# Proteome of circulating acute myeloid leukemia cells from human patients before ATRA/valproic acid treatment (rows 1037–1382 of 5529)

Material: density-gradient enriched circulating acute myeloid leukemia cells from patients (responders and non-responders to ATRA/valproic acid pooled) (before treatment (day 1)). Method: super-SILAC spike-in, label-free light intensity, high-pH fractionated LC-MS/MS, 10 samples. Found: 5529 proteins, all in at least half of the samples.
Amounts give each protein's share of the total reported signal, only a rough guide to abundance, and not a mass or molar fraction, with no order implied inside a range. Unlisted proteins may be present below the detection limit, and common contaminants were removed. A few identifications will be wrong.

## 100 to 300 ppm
ACAD9 Complex I assembly factor ACAD9, mitochondrial
ACADS Short-chain specific acyl-CoA dehydrogenase, mitochondrial
AFG3L2 Mitochondrial inner membrane m-AAA protease component AFG3L2
ALDH18A1 Delta-1-pyrroline-5-carboxylate synthase
ALDH4A1 Delta-1-pyrroline-5-carboxylate dehydrogenase, mitochondrial
AP1G1 AP-1 complex subunit gamma-1
AP2M1 AP-2 complex subunit mu
AP3D1 AP-3 complex subunit delta-1
ARID1A AT-rich interactive domain-containing protein 1A
ATP5F1D ATP synthase F(1) complex subunit delta, mitochondrial
ATP5ME ATP synthase F(0) complex subunit e, mitochondrial
ATP6V0D1 V-type proton ATPase subunit d 1
BANF1 Barrier-to-autointegration factor
BSG Basigin
BTF3 Transcription factor BTF3
CAPRIN1 Caprin-1
CCDC47 PAT complex subunit CCDC47
CD74 HLA class II histocompatibility antigen gamma chain
CIRBP Cold-inducible RNA-binding protein
CPOX Oxygen-dependent coproporphyrinogen-III oxidase, mitochondrial
CPSF1 Cleavage and polyadenylation specificity factor subunit 1
CPSF2 Cleavage and polyadenylation specificity factor subunit 2
CPSF3 Cleavage and polyadenylation specificity factor subunit 3
CSTF3 Cleavage stimulation factor subunit 3
DDX6 Probable ATP-dependent RNA helicase DDX6
EIF2S2 Eukaryotic translation initiation factor 2 subunit 2
ENDOD1 Endonuclease domain-containing 1 protein
ENOPH1 Enolase-phosphatase E1
EPB41 Protein 4.1
FARSA Phenylalanine--tRNA ligase alpha subunit
FARSB Phenylalanine--tRNA ligase beta subunit
FECH Ferrochelatase, mitochondrial
FIP1L1 Pre-mRNA 3'-end-processing factor FIP1
FMNL1 Formin-like protein 1
FTSJ3 pre-rRNA 2'-O-ribose RNA methyltransferase FTSJ3
GAR1 H/ACA ribonucleoprotein complex subunit 1
GBE1 1,4-alpha-glucan-branching enzyme
GET3 ATPase GET3
GLIPR2 Golgi-associated plant pathogenesis-related protein 1
GRK2 Beta-adrenergic receptor kinase 1
HDHD5 Haloacid dehalogenase-like hydrolase domain-containing 5
HSDL2 Hydroxysteroid dehydrogenase-like protein 2
IK Protein Red
LIG3 DNA ligase 3
LUC7L3 Luc7-like protein 3
LYPLA1 Acyl-protein thioesterase 1
MAPK1 Mitogen-activated protein kinase 1
MAPK14 Mitogen-activated protein kinase 14
MGST1 Microsomal glutathione S-transferase 1
MPST 3-mercaptopyruvate sulfurtransferase
MRE11 Double-strand break repair protein MRE11
MRPL12 Large ribosomal subunit protein bL12m
MSH2 DNA mismatch repair protein Msh2
MT-ATP6 ATP synthase F(0) complex subunit a
NAP1L4 Nucleosome assembly protein 1-like 4
NDUFA5 NADH dehydrogenase [ubiquinone] 1 alpha subcomplex subunit 5
NDUFA8 NADH dehydrogenase [ubiquinone] 1 alpha subcomplex subunit 8
NDUFB10 NADH dehydrogenase [ubiquinone] 1 beta subcomplex subunit 10
NDUFB9 NADH dehydrogenase [ubiquinone] 1 beta subcomplex subunit 9
NIPSNAP2 Protein NipSnap homolog 2
NUP62 Nuclear pore glycoprotein p62
OTUB1 Ubiquitin thioesterase OTUB1
PAFAH1B2 Platelet-activating factor acetylhydrolase IB subunit alpha2
PBXIP1 Pre-B-cell leukemia transcription factor-interacting protein 1
PCYOX1 Prenylcysteine oxidase 1
PFAS Phosphoribosylformylglycinamidine synthase
PFKP ATP-dependent 6-phosphofructokinase, platelet type
PGM1 Phosphoglucomutase-1
PHGDH D-3-phosphoglycerate dehydrogenase
PITRM1 Presequence protease, mitochondrial
POLD4 DNA polymerase delta subunit 4
PPBP Platelet basic protein
PPP1CB Serine/threonine-protein phosphatase PP1-beta catalytic subunit
PRKAR1A cAMP-dependent protein kinase type I-alpha regulatory subunit
PRPF3 U4/U6 small nuclear ribonucleoprotein Prp3
PSMB3 Proteasome subunit beta type-3
PSMC1 26S proteasome regulatory subunit 4
PSMD13 26S proteasome non-ATPase regulatory subunit 13
PSMD14 26S proteasome non-ATPase regulatory subunit 14
PSMD4 26S proteasome non-ATPase regulatory subunit 4
PSMD7 26S proteasome non-ATPase regulatory subunit 7
RAB8A Ras-related protein Rab-8A
RANGAP1 Ran GTPase-activating protein 1
RPRD1B Regulation of nuclear pre-mRNA domain-containing protein 1B
RRP12 RRP12-like protein
S100A10 Protein S100-A10
SAMM50 Sorting and assembly machinery component 50 homolog
SART1 U4/U6.U5 tri-snRNP-associated protein 1
SCAF4 SR-related and CTD-associated factor 4
SEL1L Protein sel-1 homolog 1
SF3A2 Splicing factor 3A subunit 2
SH3BGRL Adapter SH3BGRL
SIN3A Paired amphipathic helix protein Sin3a
SLC4A2 Anion exchange protein 2
SNRPB2 U2 small nuclear ribonucleoprotein B''
SRPRB Signal recognition particle receptor subunit beta
SRRM1 Serine/arginine repetitive matrix protein 1
STAG2 Cohesin subunit SA-2
STX7 Syntaxin-7
SUCLG1 Succinate--CoA ligase [ADP/GDP-forming] subunit alpha, mitochondrial
SUPT5H Transcription elongation factor SPT5
TAP1 Antigen peptide transporter 1
TAPBP Tapasin
TARS1 Threonine--tRNA ligase 1, cytoplasmic
TBL3 Transducin beta-like protein 3
TCIRG1 V-type proton ATPase 116 kDa subunit a 3
TCOF1 Treacle protein
TECR Very-long-chain enoyl-CoA reductase
TMED9 Transmembrane emp24 domain-containing protein 9
TMOD3 Tropomodulin-3
TP53BP1 TP53-binding protein 1
TPP2 Tripeptidyl-peptidase 2
TTLL12 Tubulin--tyrosine ligase-like protein 12
TXNL1 Thioredoxin-like protein 1
UBE2D3/UBE2D2 Ubiquitin-conjugating enzyme E2 D3
UBE2L3 Ubiquitin-conjugating enzyme E2 L3
UFL1 E3 UFM1-protein ligase 1
USP14 Ubiquitin carboxyl-terminal hydrolase 14
VPS29 Vacuolar protein sorting-associated protein 29
YARS1 Tyrosine--tRNA ligase, cytoplasmic

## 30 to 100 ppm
ABCA2 ATP-binding cassette sub-family A member 2
ABCE1 ATP-binding cassette sub-family E member 1
ABHD14B Putative protein-lysine deacylase ABHD14B
ABRACL Costars family protein ABRACL
ACAT2 Acetyl-CoA acetyltransferase, cytosolic
ACOT1 Acyl-coenzyme A thioesterase 1
ACSF3 Malonate--CoA ligase ACSF3, mitochondrial
ACSS1 Acetyl-coenzyme A synthetase 2-like, mitochondrial
ADA2 Adenosine deaminase 2
AGK Acylglycerol kinase, mitochondrial
AHSA1 Activator of 90 kDa heat shock protein ATPase homolog 1
AKR7A2 Aflatoxin B1 aldehyde reductase member 2
ALAD Delta-aminolevulinic acid dehydratase
ALDH16A1 Aldehyde dehydrogenase family 16 member A1
AP2A2 AP-2 complex subunit alpha-2
AP3B1 AP-3 complex subunit beta-1
APEH Acylamino-acid-releasing enzyme
ARHGEF1 Rho guanine nucleotide exchange factor 1
ARHGEF6 Rho guanine nucleotide exchange factor 6
ARL8A ADP-ribosylation factor-like protein 8A
ARRB2 Beta-arrestin-2
ASPH Aspartyl/asparaginyl beta-hydroxylase
ATP13A1 Endoplasmic reticulum transmembrane helix translocase
ATP1B3 Sodium/potassium-transporting ATPase subunit beta-3
ATP5MK ATP synthase F(0) complex subunit k, mitochondrial
BASP1 Brain acid soluble protein 1
BCAS2 Pre-mRNA-splicing factor SPF27
BCAT2 Branched-chain-amino-acid aminotransferase, mitochondrial
BDH1 D-beta-hydroxybutyrate dehydrogenase, mitochondrial
BLM RecQ-like DNA helicase BLM
BOP1 Ribosome biogenesis protein BOP1
BRIX1 Ribosome biogenesis protein BRX1 homolog
BZW1 eIF5-mimic protein 2
CAPN2 Calpain-2 catalytic subunit
CCDC22 Coiled-coil domain-containing protein 22
CLPP ATP-dependent Clp protease proteolytic subunit, mitochondrial
COLGALT1 Procollagen galactosyltransferase 1
COPS4 COP9 signalosome complex subunit 4
CORO1B Coronin-1B
CPSF7 Cleavage and polyadenylation specificity factor subunit 7
CSK Tyrosine-protein kinase CSK
CSTF1 Cleavage stimulation factor subunit 1
CSTF2T Cleavage stimulation factor subunit 2 tau variant
CTBP2 C-terminal-binding protein 2
DDRGK1 DDRGK domain-containing protein 1
DGLUCY D-glutamate cyclase, mitochondrial
DIABLO Diablo IAP-binding mitochondrial protein
DNAJA1 DnaJ homolog subfamily A member 1
DNMT1 DNA (cytosine-5)-methyltransferase 1
DPY30 Protein dpy-30 homolog
DRG1 Developmentally-regulated GTP-binding protein 1
DYNC1I2 Cytoplasmic dynein 1 intermediate chain 2
EBP 3-beta-hydroxysteroid-Delta(8),Delta(7)-isomerase
EDC4 Enhancer of mRNA-decapping protein 4
EFHD2 EF-hand domain-containing protein D2
EIF1 Eukaryotic translation initiation factor 1
EIF3K Eukaryotic translation initiation factor 3 subunit K
EIF4A2 Eukaryotic initiation factor 4A-II
EIF5 Eukaryotic translation initiation factor 5
EIF5B Eukaryotic translation initiation factor 5B
EIF6 Eukaryotic translation initiation factor 6
EMC1 ER membrane protein complex subunit 1
ERGIC1 Endoplasmic reticulum-Golgi intermediate compartment protein 1
ETF1 Eukaryotic peptide chain release factor subunit 1
ETV6 Transcription factor ETV6
FAF2 FAS-associated factor 2
FAH Fumarylacetoacetase
FAM120A Constitutive coactivator of PPAR-gamma-like protein 1
FAU Ubiquitin-like FUBI-ribosomal protein eS30 fusion protein
FDPS Farnesyl pyrophosphate synthase
FGG Fibrinogen gamma chain
FKBP15 FK506-binding protein 15
FKBP1A Peptidyl-prolyl cis-trans isomerase FKBP1A
FLOT1 Flotillin-1
FNBP1 Formin-binding protein 1
FSCN1 Fascin
GARS1 Glycine--tRNA ligase
GATAD2A Transcriptional repressor p66-alpha
GIMAP1 GTPase IMAP family member 1
GLOD4 Glyoxalase domain-containing protein 4
GM2A Ganglioside GM2 activator
GNAS Guanine nucleotide-binding protein G(s) subunit alpha isoforms short
GRB2 Growth factor receptor-bound protein 2
GRPEL1 GrpE protein homolog 1, mitochondrial
GYS1 Glycogen [starch] synthase, muscle
HAT1 Histone acetyltransferase type B catalytic subunit
HDAC2 Histone deacetylase 2
HDLBP Vigilin
HEATR1 HEAT repeat-containing protein 1
HIBCH 3-hydroxyisobutyryl-CoA hydrolase, mitochondrial
HK3 Hexokinase-3
HMOX2 Heme oxygenase 2
HSP90AB2P Putative heat shock protein HSP 90-beta 2
ICAM3 Intercellular adhesion molecule 3
IDH3G Isocitrate dehydrogenase [NAD] subunit gamma, mitochondrial
IGF2BP2 Insulin-like growth factor 2 mRNA-binding protein 2
IGKC Immunoglobulin kappa constant
IPO7 Importin-7
IRF2BP2 Interferon regulatory factor 2-binding protein 2
KIF5B Kinesin-1 heavy chain
KPNA6 Importin subunit alpha-7
LAMTOR3 Ragulator complex protein LAMTOR3
LASP1 LIM and SH3 domain protein 1
MARS1 Methionine--tRNA ligase, cytoplasmic
MAT2B Methionine adenosyltransferase 2 subunit beta
MCCC1 Methylcrotonoyl-CoA carboxylase subunit alpha, mitochondrial
MCU Calcium uniporter protein, mitochondrial
MDC1 Mediator of DNA damage checkpoint protein 1
MESD LRP chaperone MESD
MICAL1 [F-actin]-monooxygenase MICAL1
MICOS13 MICOS complex subunit MIC13
MYADM Myeloid-associated differentiation marker
NANS N-acetylneuraminate-9-phosphate synthase
NCOA5 Nuclear receptor coactivator 5
NDRG1 Protein NDRG1
NDUFS8 NADH dehydrogenase [ubiquinone] iron-sulfur protein 8, mitochondrial
NEDD8 Ubiquitin-like protein NEDD8
NOP2 28S rRNA (cytosine(4447)-C(5))-methyltransferase
NUCB1 Nucleobindin-1
NUDC Nuclear migration protein nudC
NUP50 Nuclear pore complex protein Nup50
NUP88 Nuclear pore complex protein Nup88
NUTF2 Nuclear transport factor 2
OCIAD1 OCIA domain-containing protein 1
OLA1 Obg-like ATPase 1
OSTC Oligosaccharyltransferase complex subunit OSTC
OSTF1 Osteoclast-stimulating factor 1
PBRM1 Protein polybromo-1
PDLIM1 PDZ and LIM domain protein 1
PEF1 Peflin
PES1 Pescadillo homolog
PLRG1 Pleiotropic regulator 1
PMPCA Mitochondrial-processing peptidase subunit alpha
POLD1 DNA polymerase delta catalytic subunit
POLDIP3 Polymerase delta-interacting protein 3
POR NADPH--cytochrome P450 reductase
PPIF Peptidyl-prolyl cis-trans isomerase F, mitochondrial
PPM1G Protein phosphatase 1G
PQBP1 Polyglutamine-binding protein 1
PREP Prolyl endopeptidase
PRKAR2A cAMP-dependent protein kinase type II-alpha regulatory subunit
PRP4K Serine/threonine-protein kinase PRP4 homolog
PRPF4 U4/U6 small nuclear ribonucleoprotein Prp4
PRPS1 Ribose-phosphate pyrophosphokinase 1
PRRC2A Protein PRRC2A
PSMB4 Proteasome subunit beta type-4
PSMB9 Proteasome subunit beta type-9
PSMD12 26S proteasome non-ATPase regulatory subunit 12
PSMD5 26S proteasome non-ATPase regulatory subunit 5
PSMD6 26S proteasome non-ATPase regulatory subunit 6
PTBP3 Polypyrimidine tract-binding protein 3
RAB44 Ras-related protein Rab-44
RAD23B UV excision repair protein RAD23 homolog B
RBM10 RNA-binding protein 10
RBM15 RNA-binding protein 15
RBM17 Splicing factor 45
RBP4 Retinol-binding protein 4
RCN1 Reticulocalbin-1
RO60 RNA-binding protein RO60
RPA2 Replication protein A 32 kDa subunit
RPL37A Large ribosomal subunit protein eL43
RPS29 Small ribosomal subunit protein uS14
RRP9 U3 small nucleolar RNA-interacting protein 2
SAFB2 Scaffold attachment factor B2
SAR1A Small COPII coat GTPase SAR1A
SARS2 Serine--tRNA ligase, mitochondrial
SCAMP2 Secretory carrier-associated membrane protein 2
SCFD1 Sec1 family domain-containing protein 1
SEC11A Signal peptidase complex catalytic subunit SEC11A
SEC23B Protein transport protein Sec23B
SEC24C Protein transport protein Sec24C
SEC31A Protein transport protein Sec31A
SEC63 Translocation protein SEC63 homolog
SEH1L Nucleoporin SEH1
SELENBP1 Methanethiol oxidase
SEPHS1 Selenide, water dikinase 1
SF3B4 Splicing factor 3B subunit 4
SF3B5 Splicing factor 3B subunit 5
SF3B6 Splicing factor 3B subunit 6
SFXN1 Sideroflexin-1
SKIC8 Superkiller complex protein 8
SKP1 S-phase kinase-associated protein 1
SLC2A1 Solute carrier family 2, facilitated glucose transporter member 1
SLC3A2 Amino acid transporter heavy chain SLC3A2
SLIRP SRA stem-loop-interacting RNA-binding protein, mitochondrial
SMC2 Structural maintenance of chromosomes protein 2
SPCS2 Signal peptidase complex subunit 2
SRP54 Signal recognition particle subunit SRP54
SRPRA Signal recognition particle receptor subunit alpha
SRSF5 Serine/arginine-rich splicing factor 5
STAT1 Signal transducer and activator of transcription 1-alpha/beta
STK4 Serine/threonine-protein kinase 4
STMN1 Stathmin
SYK Tyrosine-protein kinase SYK
SYNE1 Nesprin-1
TBC1D15 TBC1 domain family member 15
TEX10 Testis-expressed protein 10
THOC5 THO complex subunit 5
TICAM2/TMED7 TIR domain-containing adapter molecule 2
TIMM44 Mitochondrial import inner membrane translocase subunit TIM44
TM9SF3 Transmembrane 9 superfamily member 3
TMCO1 Calcium load-activated calcium channel
TMSB10 Thymosin beta-10
TPD52L2 Tumor protein D54
TRIM25 E3 ubiquitin/ISG15 ligase TRIM25
TRIM4 E3 ubiquitin-protein ligase TRIM4
TSFM Elongation factor Ts, mitochondrial
TXNRD2 Thioredoxin reductase 2, mitochondrial
UBAP2L Ubiquitin-associated protein 2-like
UBE2I SUMO-conjugating enzyme UBC9
UBQLN1 Ubiquilin-1
UQCRH Cytochrome b-c1 complex subunit 6, mitochondrial
UQCRQ Cytochrome b-c1 complex subunit 8
USO1 General vesicular transport factor p115
VAMP3 Vesicle-associated membrane protein 3
VAMP8 Vesicle-associated membrane protein 8
VPS26A Vacuolar protein sorting-associated protein 26A
WDR43 WD repeat-containing protein 43
WDR5 WD repeat-containing protein 5
XAB2 Pre-mRNA-splicing factor SYF1
XPO7 Exportin-7
YLPM1 YLP motif-containing protein 1
ZC3H4 Zinc finger CCCH domain-containing protein 4
ZFR Zinc finger RNA-binding protein
ZNF207 BUB3-interacting and GLEBS motif-containing protein ZNF207
ZNF512 Zinc finger protein 512